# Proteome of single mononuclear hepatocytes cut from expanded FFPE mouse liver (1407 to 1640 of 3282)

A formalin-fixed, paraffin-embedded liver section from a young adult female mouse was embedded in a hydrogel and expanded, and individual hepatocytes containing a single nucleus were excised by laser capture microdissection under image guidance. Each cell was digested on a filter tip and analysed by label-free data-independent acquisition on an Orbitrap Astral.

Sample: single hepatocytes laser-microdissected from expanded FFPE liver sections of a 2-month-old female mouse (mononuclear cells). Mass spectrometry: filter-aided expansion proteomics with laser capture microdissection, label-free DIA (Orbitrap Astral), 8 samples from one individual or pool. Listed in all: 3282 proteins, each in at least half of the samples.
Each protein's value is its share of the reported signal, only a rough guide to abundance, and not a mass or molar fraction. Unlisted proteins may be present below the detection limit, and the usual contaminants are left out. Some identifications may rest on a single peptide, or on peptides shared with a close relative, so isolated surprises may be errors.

• Pex11a (Peroxisomal membrane protein 11A); 91 ppm, detected in 6 of 8
• Ociad1 (OCIA domain-containing protein 1); 91 ppm
• Atg3 (Ubiquitin-like-conjugating enzyme ATG3); 91 ppm, detected in 7 of 8
• Cars1 (Cysteine--tRNA ligase, cytoplasmic); 91 ppm
• Eno3 (Beta-enolase); 91 ppm, detected in 7 of 8
• Aimp2 (Aminoacyl tRNA synthase complex-interacting multifunctional protein 2); 91 ppm
• Map2k2 (Dual specificity mitogen-activated protein kinase kinase 2); 90 ppm
• Ddx46 (Probable ATP-dependent RNA helicase DDX46); 90 ppm
• Gapvd1 (GTPase-activating protein and VPS9 domain-containing protein 1); 90 ppm
• Blvra (Biliverdin reductase A); 90 ppm
• Nat8f5 (Probable N-acetyltransferase family 8 member 5); 90 ppm, detected in 7 of 8
• Psmd9 (26S proteasome non-ATPase regulatory subunit 9); 90 ppm
• Tpm1 (Tropomyosin alpha-1 chain); 90 ppm, detected in 5 of 8
• Tm9sf3 (Transmembrane 9 superfamily member 3); 90 ppm
• Oxsm (3-oxoacyl-[acyl-carrier-protein] synthase, mitochondrial); 90 ppm, detected in 7 of 8
• Nmt1 (Glycylpeptide N-tetradecanoyltransferase 1); 90 ppm
• U2af2 (Splicing factor U2AF 65 kDa subunit); 90 ppm
• Dnm2 (Dynamin-2); 90 ppm
• Mov10 (Putative helicase MOV-10); 90 ppm
• Ndufa3 (NADH dehydrogenase [ubiquinone] 1 alpha subcomplex subunit 3); 90 ppm, detected in 6 of 8
• Tmem167a (Protein kish-A); 90 ppm
• Pfkl (ATP-dependent 6-phosphofructokinase, liver type); 89 ppm
• Drg2 (Developmentally-regulated GTP-binding protein 2); 89 ppm
• Son (Protein SON); 89 ppm, detected in 6 of 8
• Rabggta (Geranylgeranyl transferase type-2 subunit alpha); 89 ppm
• Tfam (Transcription factor A, mitochondrial); 89 ppm, detected in 7 of 8
• Ppp1r7 (Protein phosphatase 1 regulatory subunit 7); 89 ppm
• C4b (Complement C4-B); 89 ppm, detected in 7 of 8
• Stat5b (Signal transducer and activator of transcription 5B); 89 ppm, detected in 6 of 8
• Ube2m (NEDD8-conjugating enzyme Ubc12); 89 ppm, detected in 7 of 8
• Tnpo1 (Transportin-1); 89 ppm
• Atp5mj (ATP synthase F(0) complex subunit j, mitochondrial); 89 ppm, detected in 7 of 8
• Tpr (Nucleoprotein TPR); 88 ppm
• Them4 (Acyl-coenzyme A thioesterase THEM4); 88 ppm, detected in 7 of 8
• Pex5 (Peroxisomal targeting signal 1 receptor); 88 ppm, detected in 7 of 8
• Puf60 (Poly(U)-binding-splicing factor PUF60); 88 ppm
• Dtd1 (D-aminoacyl-tRNA deacylase 1); 88 ppm, detected in 7 of 8
• Rab35 (Ras-related protein Rab-35); 88 ppm, detected in 7 of 8
• Ptbp3 (Polypyrimidine tract-binding protein 3); 87 ppm, detected in 7 of 8
• Dbnl (Drebrin-like protein); 87 ppm, detected in 6 of 8
• Cyp4f3 (Cytochrome P450 4F3); 87 ppm, detected in 6 of 8
• Arl6ip5 (PRA1 family protein 3); 87 ppm, detected in 7 of 8
• Atox1 (Copper transport protein ATOX1); 87 ppm, detected in 7 of 8
• Tmpo (Lamina-associated polypeptide 2, isoforms beta/delta/epsilon/gamma); 87 ppm
• Vps36 (Vacuolar protein-sorting-associated protein 36); 87 ppm
• Capn1 (Calpain-1 catalytic subunit); 87 ppm
• Dcaf11 (DDB1- and CUL4-associated factor 11); 86 ppm, detected in 6 of 8
• Sub1 (Activated RNA polymerase II transcriptional coactivator p15); 86 ppm
• Nedd4 (E3 ubiquitin-protein ligase NEDD4); 86 ppm, detected in 7 of 8
• S100a13 (Protein S100-A13); 86 ppm, detected in 6 of 8
• Vps29 (Vacuolar protein sorting-associated protein 29); 86 ppm, detected in 7 of 8
• Pnpla8 (Calcium-independent phospholipase A2-gamma); 86 ppm
• Tmem214 (Transmembrane protein 214); 86 ppm, detected in 7 of 8
• Gcat (2-amino-3-ketobutyrate coenzyme A ligase, mitochondrial); 85 ppm, detected in 7 of 8
• Snx2 (Sorting nexin-2); 85 ppm
• Cisd2 (CDGSH iron-sulfur domain-containing protein 2); 85 ppm, detected in 7 of 8
• Setd1b (Histone-lysine N-methyltransferase SETD1B); 85 ppm, detected in 5 of 8
• Usp7 (Ubiquitin carboxyl-terminal hydrolase 7); 85 ppm, detected in 7 of 8
• As3mt (Arsenite methyltransferase); 85 ppm
• Ctnna1 (Catenin alpha-1); 85 ppm, detected in 7 of 8
• Afmid (Kynurenine formamidase); 85 ppm
• Sec23b (Protein transport protein Sec23B); 85 ppm
• Sumo1 (Small ubiquitin-related modifier 1); 85 ppm, detected in 7 of 8
• Ndufb9 (NADH dehydrogenase [ubiquinone] 1 beta subcomplex subunit 9); 85 ppm, detected in 7 of 8
• Scarb2 (Lysosome membrane protein 2); 85 ppm
• Pafah1b2 (Platelet-activating factor acetylhydrolase IB subunit alpha2); 85 ppm
• Scrn3 (Secernin-3); 85 ppm
• Dhfr (Dihydrofolate reductase); 85 ppm, detected in 6 of 8
• Cse1l (Exportin-2); 84 ppm
• Anp32b (Acidic leucine-rich nuclear phosphoprotein 32 family member B); 84 ppm, detected in 7 of 8
• Abcc6 (ATP-binding cassette sub-family C member 6); 84 ppm
• Psmb10 (Proteasome subunit beta type-10); 84 ppm
• Dsg2 (Desmoglein-2); 84 ppm, detected in 7 of 8
• Ipo7 (Importin-7); 84 ppm
• Abcg2 (Broad substrate specificity ATP-binding cassette transporter ABCG2); 84 ppm, detected in 7 of 8
• Fdxr (NADPH:adrenodoxin oxidoreductase, mitochondrial); 84 ppm, detected in 7 of 8
• Arih2 (E3 ubiquitin-protein ligase ARIH2); 84 ppm, detected in 6 of 8
• Lancl1 (Glutathione S-transferase LANCL1); 84 ppm, detected in 7 of 8
• Ifi35 (Interferon-induced 35 kDa protein homolog); 83 ppm, detected in 7 of 8
• Mtco1 (Cytochrome c oxidase subunit 1); 83 ppm
• Cops4 (COP9 signalosome complex subunit 4); 83 ppm, detected in 6 of 8
• Csnk2a1 (Casein kinase II subunit alpha); 83 ppm
• Tmco1 (Calcium load-activated calcium channel); 83 ppm
• Usp9x (Ubiquitin carboxyl-terminal hydrolase 9X); 83 ppm
• Ndufs6 (NADH dehydrogenase [ubiquinone] iron-sulfur protein 6, mitochondrial); 82 ppm, detected in 7 of 8
• Gars1 (Glycine--tRNA ligase); 82 ppm
• Aarsd1 (Alanyl-tRNA editing protein Aarsd1); 82 ppm
• Mydgf (Myeloid-derived growth factor); 82 ppm, detected in 7 of 8
• Srsf6 (Serine/arginine-rich splicing factor 6); 82 ppm
• Ampd2 (AMP deaminase 2); 82 ppm, detected in 7 of 8
• Ghitm (Growth hormone-inducible transmembrane protein); 82 ppm, detected in 6 of 8
• Paqr9 (Membrane progesterone receptor epsilon); 82 ppm
• Ccdc47 (PAT complex subunit CCDC47); 82 ppm
• Nags (N-acetylglutamate synthase, mitochondrial); 82 ppm
• Pex7 (Peroxisomal targeting signal 2 receptor); 81 ppm, detected in 7 of 8
• Ranbp1 (Ran-specific GTPase-activating protein); 81 ppm, detected in 6 of 8
• Fahd2a (Oxaloacetate tautomerase Fahd2a, mitochondrial); 81 ppm, detected in 6 of 8
• Rpl37a (Large ribosomal subunit protein eL43); 81 ppm
• Hnrnph1 (Heterogeneous nuclear ribonucleoprotein H); 81 ppm
• Srprb (Signal recognition particle receptor subunit beta); 81 ppm, detected in 7 of 8
• Sf1 (Splicing factor 1); 80 ppm
• Fxn (Frataxin, mitochondrial); 80 ppm, detected in 6 of 8
• Zfyve1 (Zinc finger FYVE domain-containing protein 1); 80 ppm, detected in 7 of 8
• Snrpa1 (U2 small nuclear ribonucleoprotein A'); 80 ppm
• Csde1 (Cold shock domain-containing protein E1); 80 ppm
• Ptgr3 (Prostaglandin reductase-3); 80 ppm, detected in 7 of 8
• Uchl5 (Ubiquitin carboxyl-terminal hydrolase isozyme L5); 80 ppm
• Atl3 (Atlastin-3); 80 ppm
• Ap1m1 (AP-1 complex subunit mu-1); 80 ppm, detected in 7 of 8
• Timm50 (Mitochondrial import inner membrane translocase subunit TIM50); 80 ppm
• Emc1 (ER membrane protein complex subunit 1); 80 ppm, detected in 7 of 8
• Kng1 (Kininogen-1); 80 ppm, detected in 6 of 8
• Ostf1 (Osteoclast-stimulating factor 1); 80 ppm
• Cltb (Clathrin light chain B); 80 ppm
• Q8WUR0 (Protein C19orf12 homolog); 80 ppm, detected in 7 of 8
• Oxsr1 (Serine/threonine-protein kinase OSR1); 80 ppm, detected in 7 of 8
• Rmdn2 (Regulator of microtubule dynamics protein 2); 80 ppm, detected in 6 of 8
• Scfd1 (Sec1 family domain-containing protein 1); 80 ppm
• Ndufaf3 (NADH dehydrogenase [ubiquinone] 1 alpha subcomplex assembly factor 3); 79 ppm, detected in 7 of 8
• Tomm40 (Mitochondrial import receptor subunit TOM40 homolog); 79 ppm, detected in 7 of 8
• Luc7l2 (Putative RNA-binding protein Luc7-like 2); 79 ppm
• Ist1 (IST1 homolog); 79 ppm, detected in 7 of 8
• Slc25a21 (Mitochondrial 2-oxodicarboxylate carrier); 79 ppm, detected in 7 of 8
• Gls2 (Glutaminase liver isoform, mitochondrial); 79 ppm, detected in 6 of 8
• Btf3l4 (Transcription factor BTF3 homolog 4); 79 ppm
• Ces1e (Carboxylesterase 1E); 79 ppm, detected in 7 of 8
• Sephs1 (Selenide, water dikinase 1); 78 ppm, detected in 7 of 8
• Ei24 (Etoposide-induced protein 2.4); 78 ppm, detected in 7 of 8
• Aprt (Adenine phosphoribosyltransferase); 78 ppm, detected in 7 of 8
• Cpsf6 (Cleavage and polyadenylation specificity factor subunit 6); 78 ppm
• Eps8l2 (Epidermal growth factor receptor kinase substrate 8-like protein 2); 78 ppm
• Ifitm3 (Interferon-induced transmembrane protein 3); 78 ppm, detected in 6 of 8
• Atp6v1b2 (V-type proton ATPase subunit B, brain isoform); 78 ppm, detected in 7 of 8
• Lig3 (DNA ligase 3); 78 ppm, detected in 7 of 8
• Khdrbs1 (KH domain-containing, RNA-binding, signal transduction-associated protein 1); 78 ppm
• Fermt2 (Fermitin family homolog 2); 78 ppm, detected in 6 of 8
• Cyp51a1 (Lanosterol 14-alpha demethylase); 78 ppm, detected in 7 of 8
• Abcb9 (ABC-type oligopeptide transporter ABCB9); 77 ppm, detected in 7 of 8
• Pithd1 (PITH domain-containing protein 1); 77 ppm, detected in 7 of 8
• Ddx17 (Probable ATP-dependent RNA helicase DDX17); 77 ppm
• Emc2 (ER membrane protein complex subunit 2); 77 ppm
• Psme3 (Proteasome activator complex subunit 3); 77 ppm
• Coq6 (Ubiquinone biosynthesis monooxygenase COQ6, mitochondrial); 77 ppm
• Tm9sf4 (Transmembrane 9 superfamily member 4); 76 ppm
• Thrsp (Thyroid hormone-inducible hepatic protein); 76 ppm, detected in 7 of 8
• Acox3 (Peroxisomal acyl-coenzyme A oxidase 3); 76 ppm, detected in 6 of 8
• Htatip2 (Protein HTATIP2); 76 ppm, detected in 7 of 8
• Ltf (Lactotransferrin); 76 ppm, detected in 6 of 8
• Ddrgk1 (DDRGK domain-containing protein 1); 76 ppm, detected in 4 of 8
• Csk (Tyrosine-protein kinase CSK); 76 ppm, detected in 7 of 8
• Fbxo6 (F-box only protein 6); 76 ppm, detected in 6 of 8
• Fads6 (Fatty acid desaturase 6); 76 ppm, detected in 7 of 8
• Tars2 (Threonine--tRNA ligase, mitochondrial); 76 ppm, detected in 6 of 8
• Cdo1 (Cysteine dioxygenase type 1); 76 ppm, detected in 6 of 8
• Hacd2 (Very-long-chain (3R)-3-hydroxyacyl-CoA dehydratase 2); 76 ppm, detected in 6 of 8
• Itpa (Inosine triphosphate pyrophosphatase); 76 ppm, detected in 7 of 8
• Sf3a1 (Splicing factor 3A subunit 1); 76 ppm, detected in 7 of 8
• Dap3 (Small ribosomal subunit protein mS29); 75 ppm, detected in 7 of 8
• Opa3 (Optic atrophy 3 protein homolog); 75 ppm, detected in 6 of 8
• Mbl1 (Mannose-binding protein A); 75 ppm, detected in 7 of 8
• Safb (Scaffold attachment factor B1); 75 ppm, detected in 6 of 8
• Agpat3 (1-acyl-sn-glycerol-3-phosphate acyltransferase gamma); 75 ppm
• Septin7 (Septin-7); 75 ppm, detected in 7 of 8
• Apex1 (DNA repair nuclease/redox regulator APEX1); 75 ppm, detected in 7 of 8
• Eftud2 (116 kDa U5 small nuclear ribonucleoprotein component); 74 ppm
• Crip2 (Cysteine-rich protein 2); 74 ppm, detected in 6 of 8
• Marchf6 (E3 ubiquitin-protein ligase MARCHF6); 74 ppm, detected in 4 of 8
• Snx9 (Sorting nexin-9); 74 ppm, detected in 7 of 8
• Crat (Carnitine O-acetyltransferase); 74 ppm, detected in 7 of 8
• Abcb10 (ATP-binding cassette sub-family B member 10, mitochondrial); 74 ppm
• Fads1 (Acyl-CoA (8-3)-desaturase); 74 ppm, detected in 7 of 8
• Ndufa6 (NADH dehydrogenase [ubiquinone] 1 alpha subcomplex subunit 6); 74 ppm
• Naa15 (N-alpha-acetyltransferase 15, NatA auxiliary subunit); 74 ppm
• Manf (Mesencephalic astrocyte-derived neurotrophic factor); 74 ppm, detected in 7 of 8
• Nt5c (5'(3')-deoxyribonucleotidase, cytosolic type); 74 ppm, detected in 7 of 8
• Cope (Coatomer subunit epsilon); 73 ppm, detected in 6 of 8
• Selenot (Thioredoxin reductase-like selenoprotein T); 73 ppm, detected in 6 of 8
• Txnrd2 (Thioredoxin reductase 2, mitochondrial); 73 ppm, detected in 6 of 8
• Mrps28 (Small ribosomal subunit protein bS1m); 73 ppm, detected in 6 of 8
• Dhrs11 (Dehydrogenase/reductase SDR family member 11); 73 ppm, detected in 6 of 8
• Drg1 (Developmentally-regulated GTP-binding protein 1); 73 ppm
• Eefsec (Selenocysteine-specific elongation factor); 73 ppm
• Pdhx (Pyruvate dehydrogenase protein X component, mitochondrial); 72 ppm, detected in 7 of 8
• Twf1 (Twinfilin-1); 72 ppm, detected in 7 of 8
• Tmx2 (Thioredoxin-related transmembrane protein 2); 72 ppm
• Ndufs5 (NADH dehydrogenase [ubiquinone] iron-sulfur protein 5); 72 ppm
• Tpm2 (Tropomyosin beta chain); 72 ppm, detected in 7 of 8
• Acsf3 (Malonate--CoA ligase ACSF3, mitochondrial); 72 ppm, detected in 6 of 8
• Abcf2 (ATP-binding cassette sub-family F member 2); 72 ppm, detected in 7 of 8
• Gmppa (Mannose-1-phosphate guanylyltransferase regulatory subunit alpha); 72 ppm, detected in 7 of 8
• Xpo7 (Exportin-7); 72 ppm
• Dlg2 (Disks large homolog 2); 71 ppm, detected in 5 of 8
• Rdh16 (Retinol dehydrogenase 16); 71 ppm, detected in 5 of 8
• Hmgcs1 (Hydroxymethylglutaryl-CoA synthase, cytoplasmic); 71 ppm, detected in 7 of 8
• Picalm (Phosphatidylinositol-binding clathrin assembly protein); 71 ppm
• Map2k1 (Dual specificity mitogen-activated protein kinase kinase 1); 71 ppm
• Ap2a1 (AP-2 complex subunit alpha-1); 71 ppm, detected in 7 of 8
• Sec16a (Protein transport protein Sec16A); 71 ppm
• Arl6ip1 (ADP-ribosylation factor-like protein 6-interacting protein 1); 71 ppm, detected in 6 of 8
• Sdhd (Succinate dehydrogenase [ubiquinone] cytochrome b small subunit, mitochondrial); 71 ppm, detected in 6 of 8
• Snrnp40 (U5 small nuclear ribonucleoprotein 40 kDa protein); 71 ppm, detected in 7 of 8
• Prpsap1 (Phosphoribosyl pyrophosphate synthase-associated protein 1); 71 ppm, detected in 7 of 8
• Fam107b (Protein FAM107B); 70 ppm, detected in 6 of 8
• Rab5c (Ras-related protein Rab-5C); 70 ppm
• Pcnp (PEST proteolytic signal-containing nuclear protein); 70 ppm, detected in 7 of 8
• Fkbp1a (Peptidyl-prolyl cis-trans isomerase FKBP1A); 70 ppm, detected in 7 of 8
• Cdk9 (Cyclin-dependent kinase 9); 70 ppm
• Hspg2 (Basement membrane-specific heparan sulfate proteoglycan core protein); 70 ppm, detected in 7 of 8
• Vps25 (Vacuolar protein-sorting-associated protein 25); 70 ppm, detected in 7 of 8
• Larp4 (La-related protein 4); 70 ppm, detected in 6 of 8
• Mob1b/Mob1a (MOB kinase activator 1B); 70 ppm, detected in 7 of 8
• Fahd1 (Oxaloacetate tautomerase FAHD1, mitochondrial); 70 ppm, detected in 6 of 8
• Bclaf1 (Bcl-2-associated transcription factor 1); 70 ppm, detected in 7 of 8
• Akr1b1 (Aldo-keto reductase family 1 member B1); 70 ppm, detected in 7 of 8
• Eif4g3 (Eukaryotic translation initiation factor 4 gamma 3); 70 ppm, detected in 6 of 8
• Sgta (Small glutamine-rich tetratricopeptide repeat-containing protein alpha); 70 ppm, detected in 7 of 8
• RTRAF (RNA transcription, translation and transport factor protein); 70 ppm, detected in 7 of 8
• Stoml2 (Stomatin-like protein 2, mitochondrial); 70 ppm, detected in 7 of 8
• Pdlim1 (PDZ and LIM domain protein 1); 70 ppm, detected in 7 of 8
• Tbl2 (Transducin beta-like protein 2); 70 ppm, detected in 7 of 8
• Timm13 (Mitochondrial import inner membrane translocase subunit Tim13); 69 ppm, detected in 6 of 8
• Cryzl2 (Quinone oxidoreductase-like protein 2); 69 ppm, detected in 7 of 8
• Herc4 (Probable E3 ubiquitin-protein ligase HERC4); 69 ppm
• Txndc12 (Thioredoxin domain-containing protein 12); 69 ppm
• Mrps5 (Small ribosomal subunit protein uS5m); 69 ppm, detected in 6 of 8
• Cops2 (COP9 signalosome complex subunit 2); 69 ppm, detected in 7 of 8
• Stard5 (StAR-related lipid transfer protein 5); 69 ppm
• Minar2 (Major intrinsically disordered NOTCH2-binding receptor 1-like homolog); 69 ppm, detected in 7 of 8
• Hectd1 (E3 ubiquitin-protein ligase HECTD1); 68 ppm
• Spryd4 (SPRY domain-containing protein 4); 68 ppm, detected in 7 of 8
• Lyn (Tyrosine-protein kinase Lyn); 68 ppm, detected in 7 of 8
• Wbp2 (WW domain-binding protein 2); 68 ppm, detected in 7 of 8
• Samhd1 (Deoxynucleoside triphosphate triphosphohydrolase SAMHD1); 68 ppm, detected in 6 of 8
• Col1a2 (Collagen alpha-2(I) chain); 68 ppm, detected in 7 of 8